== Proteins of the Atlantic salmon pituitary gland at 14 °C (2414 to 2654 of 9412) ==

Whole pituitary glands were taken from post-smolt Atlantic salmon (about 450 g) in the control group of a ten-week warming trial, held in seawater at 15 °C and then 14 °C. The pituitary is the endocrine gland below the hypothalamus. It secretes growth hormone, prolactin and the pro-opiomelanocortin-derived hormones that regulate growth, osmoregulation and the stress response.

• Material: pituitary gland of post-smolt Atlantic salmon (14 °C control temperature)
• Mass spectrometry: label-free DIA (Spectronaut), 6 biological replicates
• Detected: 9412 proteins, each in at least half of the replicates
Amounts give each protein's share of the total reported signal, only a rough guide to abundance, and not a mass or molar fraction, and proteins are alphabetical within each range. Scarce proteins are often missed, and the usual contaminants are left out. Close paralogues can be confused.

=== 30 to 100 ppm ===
• AATM, Aspartate aminotransferase
• ACBD7, Acyl-CoA-binding domain-containing protein 7
• acot7, Cytosolic acyl coenzyme A thioester hydrolase
• AGR2, Anterior gradient protein 2 homolog
• AKTS1, Proline-rich AKT1 substrate 1
• alat2, alanine transaminase
• AMBP, Protein AMBP
• ap2m1, AP-2 complex subunit mu-1 isoform X1
• ARFG3, ADP-ribosylation factor GTPase-activating protein 3
• arfgef3, Brefeldin A-inhibited guanine nucleotide-exchange protein 3 isoform X1
• AT1B4, Sodium/potassium-transporting ATPase subunit beta
• ca5a, Carbonic anhydrase
• cc134, Coiled-coil domain-containing protein 134 isoform X1
• CDC42, Cell division control protein 42 homolog
• CF125, Ubiquinol-cytochrome-c reductase complex assembly factor 2
• CHCH2, Coiled-coil-helix-coiled-coil-helix domain-containing protein 2
• chmp1a, Charged multivesicular body protein 1a
• col12a1, Collagen alpha-1(XII) chain isoform X1
• COMD4, COMM domain-containing protein 4
• coq6, Ubiquinone biosynthesis monooxygenase COQ6, mitochondrial
• cpsf4, Cleavage and polyadenylation specificity factor subunit 4
• CRF1, Corticoliberin-1
• csn4, COP9 signalosome complex subunit 4
• CSN6, COP9 signalosome complex subunit 6
• cstf1, Cleavage stimulation factor 50 kDa subunit
• CX6C2, Cytochrome c oxidase subunit 6C
• DCXR, L-xylulose reductase
• DEMA, Dematin
• DHB14, 17-beta-hydroxysteroid dehydrogenase 14
• dnajb4, DnaJ homolog subfamily B member 4 isoform X1
• edil3, EGF-like repeat and discoidin I-like domain-containing protein 3 isoform X1
• eef1e1, Eukaryotic translation elongation factor 1 epsilon-1
• EI2BE, eIF-2B GDP-GTP exchange factor subunit epsilon
• exosc9, Exosome complex component RRP45
• fbxl16, F-box/LRR-repeat protein 16
• fuca1, Alpha-L-fucosidase
• gigyf1, PERQ amino acid-rich with GYF domain-containing protein 1 isoform X1
• golga2, Golgin subfamily A member 2 isoform X1
• GSH0, GCS light chain
• HDD1A, Haloacid dehalogenase-like hydrolase domain-containing protein 1A
• hebp1, Heme-binding protein 1 isoform X1
• hid1, Protein HID1 isoform X1
• if3ei, Eukaryotic translation initiation factor 3 subunit L
• INO1A, inositol-3-phosphate synthase
• itih2, Inter-alpha-trypsin inhibitor heavy chain H2
• LOC100136435, Serum lectin isoform 1 precursor isoform X1
• LOC100136478, Alpha-amylase
• LOC100194664, Vps20-associated 1 like 1
• LOC100196502, Cytoplasmic FMR1-interacting protein
• LOC100380647, Guanine nucleotide-binding protein G(I) subunit alpha-1
• LOC106560355, GTP-binding protein REM 2-like isoform X1
• LOC106560618, Ras-related protein Rab-6B isoform X1
• LOC106560773, Sorting nexin-1-like isoform X1
• LOC106561357, Probable fructose-2,6-bisphosphatase TIGAR A isoform X1
• LOC106561478, Dickkopf-related protein 3-like
• LOC106561640, Neuronal cell adhesion molecule-like isoform X1
• LOC106561714, Caprin-1-like isoform X1
• LOC106561717, Tyrosine-protein kinase
• LOC106562619, Ras GTPase-activating-like protein IQGAP1
• LOC106562928, Transitional endoplasmic reticulum ATPase
• LOC106563127, alpha-1,2-Mannosidase
• LOC106563362, Vasotocin-neurophysin VT 1
• LOC106563461, Ribosomal protein S6 kinase
• LOC106563617, UDP-glucose 6-dehydrogenase
• LOC106563875, Protocadherin-16-like
• LOC106564536, RNA-binding protein Luc7-like 2
• LOC106565094, Contactin-2-like
• LOC106565369, Bromodomain-containing protein 3-like isoform X1
• LOC106565565, Collagen alpha-1(VII) chain-like isoform X1
• LOC106565634, Nuclear ubiquitous casein and cyclin-dependent kinase substrate 1-like isoform X1
• LOC106566148, Neurofilament medium polypeptide-like
• LOC106566343, Host cell factor 1-like isoform X1
• LOC106566829, Semaphorin-3F-like
• LOC106567088, SAP domain-containing ribonucleoprotein-like isoform X2
• LOC106567155, Membrane cofactor protein-like isoform X1
• LOC106567573, Trafficking protein particle complex subunit 13
• LOC106567672, Cell surface glycoprotein MUC18-like isoform X1
• LOC106567806, Non-histone chromosomal protein HMG-14A-like
• LOC106567875, Sodium/potassium-transporting ATPase subunit beta
• LOC106568406, Superkiller viralicidic activity 2-like 2 isoform X1
• LOC106568444, GTP:AMP phosphotransferase AK3, mitochondrial
• LOC106568845, Long-chain-fatty-acid--CoA ligase 3-like
• LOC106569128, DNA replication licensing factor MCM4
• LOC106569552, Cold-inducible RNA-binding protein B-like isoform X1
• LOC106570084, DnaJ homolog subfamily C member 8-like
• LOC106570470, Calcium-binding mitochondrial carrier protein Aralar2-like
• LOC106570522, 3-hydroxyisobutyrate dehydrogenase
• LOC106570662, tRNA selenocysteine-associated protein 1
• LOC106571274, Unconventional myosin-VI
• LOC106571414, Vacuolar protein sorting-associated protein VTA1 homolog
• LOC106571429, EH domain-containing protein 3-like isoform X1
• LOC106571529, Protein enabled homolog
• LOC106572233, Solute carrier family 2, facilitated glucose transporter member 1-like isoform X1
• LOC106572516, Transcription factor CP2 isoform X1
• LOC106574090, Dynamin-like 120 kDa protein, mitochondrial
• LOC106574355, Protein NLRC3-like
• LOC106574400, T-box brain protein 1-like
• LOC106574979, Dystrophin-like
• LOC106575000, General transcription factor IIF subunit 2
• LOC106575942, Glyceraldehyde-3-phosphate dehydrogenase
• LOC106576936, Ventral anterior homeobox 1
• LOC106576970, Elongation factor 1-alpha
• LOC106577423, Dihydropyrimidinase-related protein 4-like
• LOC106578278, RNA-binding protein Luc7-like 1
• LOC106579024, Vesicle transport through interaction with t-SNAREs homolog 1A-like isoform X1
• LOC106579212, Uncharacterized protein si:ch211-183d21.1
• LOC106579925, Cationic amino acid transporter 4-like
• LOC106580402, Ras-related protein Rab-3
• LOC106580487, Armadillo repeat protein deleted in velo-cardio-facial syndrome-like
• LOC106581335, Integrin-linked protein kinase
• LOC106581494, Signal recognition particle receptor subunit beta
• LOC106581512, Aldehyde dehydrogenase
• LOC106581810, Synaptic vesicle glycoprotein 2A-like isoform X1
• LOC106582031, Inosine-uridine preferring nucleoside hydrolase-like isoform X1
• LOC106582242, Interferon-induced guanylate-binding protein 1-like
• LOC106582302, Ras-related protein Ral-B-like
• LOC106582315, Coenzyme Q-binding protein COQ10 homolog B, mitochondrial-like
• LOC106582698, DCC-interacting protein 13-alpha-like isoform X1
• LOC106582890, DNA topoisomerase I
• LOC106583082, Adenosylhomocysteinase
• LOC106583276, SAP domain-containing ribonucleoprotein-like isoform X1
• LOC106583462, Transforming protein RhoA-like
• LOC106583492, Transmembrane protein 263-like isoform X1
• LOC106583506, Neurofascin-like isoform X1
• LOC106584165, RRP15-like protein
• LOC106584429, E3 SUMO-protein ligase PIAS4-like
• LOC106585030, Kinesin-like protein
• LOC106585049, Septin-2-like
• LOC106585102, AP-3 complex subunit mu-2
• LOC106585104, U4/U6.U5 small nuclear ribonucleoprotein 27 kDa protein
• LOC106585415, Keratin, type I cytoskeletal 18-like isoform X1
• LOC106585510, Splicing factor 3A subunit 1-like isoform X1
• LOC106585918, Amino acid transporter
• LOC106586208, Peptidyl-prolyl cis-trans isomerase G-like
• LOC106586710, Renin receptor
• LOC106587181, Copine-7-like isoform X1
• LOC106587369, ER membrane protein complex subunit 8-like
• LOC106587815, LysM and putative peptidoglycan-binding domain-containing protein 2-like
• LOC106588899, Uncharacterized protein si:ch211-13c6.2 isoform X1
• LOC106589018, Target of Myb protein 1-like isoform X1
• LOC106589745, Endoplasmic reticulum lectin
• LOC106589952, Prosaposin-like isoform X1
• LOC106590562, Complement C3-like
• LOC106590610, T-complex protein 1 subunit epsilon
• LOC106592647, Enoyl-CoA delta isomerase 1, mitochondrial-like
• LOC106593443, fructose-bisphosphatase
• LOC106593546, Periphilin-1-like
• LOC106595188, Heat shock 70 kDa protein 14-like
• LOC106597086, Anion exchange protein
• LOC106597108, Up-regulated during skeletal muscle growth protein 5-like
• LOC106599054, Coatomer subunit beta'
• LOC106599488, Pitrilysin metalloproteinase 1
• LOC106599718, Cell division cycle 5-like protein
• LOC106599988, Splicing factor 3A subunit 2-like
• LOC106600084, Integrin alpha-6-like isoform X1
• LOC106600386, Coatomer subunit alpha
• LOC106600433, THO complex subunit 1-like
• LOC106600517, Ran-binding protein 3-like isoform X1
• LOC106600666, Serine/arginine repetitive matrix protein 2-like
• LOC106601733, Cytochrome b-c1 complex subunit 2, mitochondrial-like
• LOC106601739, Luc7-like protein 3
• LOC106602319, Leucine-rich repeat-containing protein 57-like
• LOC106603098, Proteasome subunit beta
• LOC106603351, Ras-related protein Rab-6A-like isoform X1
• LOC106603358, Tubulin polymerization-promoting protein family member 3-like
• LOC106603702, RNA-binding protein Nova-1-like isoform X1
• LOC106603747, GATS-like protein 2
• LOC106603889, Ubiquitin-like domain-containing CTD phosphatase 1
• LOC106603903, C-terminal-binding protein 1-like isoform X1
• LOC106604213, Pre-mRNA-splicing factor SLU7
• LOC106604403, Ubiquitin-conjugating enzyme E2 D2 isoform X2
• LOC106604536, Dihydropteridine reductase-like
• LOC106604924, Lysine-specific demethylase
• LOC106605016, Alpha-galactosidase
• LOC106605059, Eukaryotic translation initiation factor 3 subunit E
• LOC106605402, Uncharacterized protein LOC106605402
• LOC106605930, Cullin-9-like isoform X1
• LOC106607164, Ran GTPase-activating protein 1-like isoform X1
• LOC106607215, Intercellular adhesion molecule 2-like
• LOC106607314, Contactin-associated protein 1-like
• LOC106607316, Tubulin gamma chain
• LOC106607733, Laminin subunit alpha-4-like
• LOC106608002, Utrophin-like isoform X1
• LOC106608255, ER membrane protein complex subunit 7
• LOC106608384, Transmembrane protein 214-like isoform X1
• LOC106608629, Serine/threonine-protein phosphatase
• LOC106608937, Chromatin complexes subunit BAP18-like isoform X1
• LOC106610060, Teneurin-3 isoform X1
• LOC106610194, Lipopolysaccharide-responsive and beige-like anchor protein
• LOC106610665, MAM domain-containing glycosylphosphatidylinositol anchor protein 2-like isoform X1
• LOC106611206, Sec1 family domain-containing protein 1-like
• LOC106611674, Selenoprotein H-like
• LOC106612297, Glutathione peroxidase
• LOC106612642, Limbic system-associated membrane protein-like isoform X1
• LOC106612686, A-kinase anchor protein 12-like
• LOC106612879, Methylosome subunit pICln
• LOC106612894, Neurobeachin-like isoform X1
• LOC106613017, Isobutyryl-CoA dehydrogenase, mitochondrial-like
• LOC106613023, Cell adhesion molecule 1-like isoform X2
• LOC106613775, Dual specificity mitogen-activated protein kinase kinase 2
• MCAT, Mitochondrial carnitine/acylcarnitine carrier protein
• MCH1, Pro-MCH 1
• MIME, Mimecan
• mmab, Cob(I)yrinic acid a,c-diamide adenosyltransferase, mitochondrial
• ncstn, Nicastrin
• NDUAD, NADH dehydrogenase [ubiquinone] 1 alpha subcomplex subunit 13
• NDUBB, NADH dehydrogenase [ubiquinone] 1 beta subcomplex subunit 11, mitochondrial
• ndufa7, NADH dehydrogenase [ubiquinone] 1 alpha subcomplex subunit 7
• NPC2, NPC intracellular cholesterol transporter 2
• pdpr, Pyruvate dehydrogenase phosphatase regulatory subunit, mitochondrial
• PDXK, Pyridoxal kinase
• PECI, Enoyl-CoA delta isomerase 2, mitochondrial-like isoform X1
• PKP3, Plakophilin-3
• plcb4, 1-phosphatidylinositol 4,5-bisphosphate phosphodiesterase
• poglut1, Protein O-glucosyltransferase 1
• ppcs, Phosphopantothenate--cysteine ligase isoform X1
• PPME1, Protein phosphatase methylesterase 1
• psmb7, Proteasome subunit beta
• QCR7, Cytochrome b-c1 complex subunit 7
• RANG, Ran-specific GTPase-activating protein
• rbm12, RNA-binding protein 12
• RED, Protein Red
• ric8b, Synembryn
• rufy2, RUN and FYVE domain-containing protein 2 isoform X1
• SAST, oleoyl-[acyl-carrier-protein] hydrolase
• SCO1, Protein SCO1 homolog, mitochondrial-like
• scp2, Sterol carrier protein 2
• sec16a, Protein transport protein sec16
• SNX3, Sorting nexin-3
• SSDH, Succinate-semialdehyde dehydrogenase
• SYFA, phenylalanine--tRNA ligase
• tecr, very-long-chain enoyl-CoA reductase
• THIO, Thioredoxin
• tkfc, Triokinase/FMN cyclase
• tma16, Translation machinery-associated protein 16
• UBC12, NEDD8-conjugating enzyme Ubc12
• ufc1, Ubiquitin-fold modifier-conjugating enzyme 1
• vac14, Protein VAC14 homolog
• vcan, Versican core protein
• ylpm1, YLP motif-containing protein 1
• zc2hc1a, Zinc finger C2HC domain-containing protein 1A isoform X1